Title: ACYP2, Acylphosphatase, Macaca mulatta

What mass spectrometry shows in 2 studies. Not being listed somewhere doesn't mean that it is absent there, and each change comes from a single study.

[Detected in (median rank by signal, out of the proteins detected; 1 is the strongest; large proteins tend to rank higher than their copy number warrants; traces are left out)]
- primary visual cortex	no. 580 of 1200 (1 study)
- entorhinal cortex	no. 630 of 1300 (1 study)
- dorsolateral prefrontal cortex	no. 600 of 1100 (1 study)

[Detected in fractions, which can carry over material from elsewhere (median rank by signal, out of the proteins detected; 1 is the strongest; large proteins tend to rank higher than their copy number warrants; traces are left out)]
- prefrontal cortex, heat-stable fraction	no. 190 of 1200 (1 study)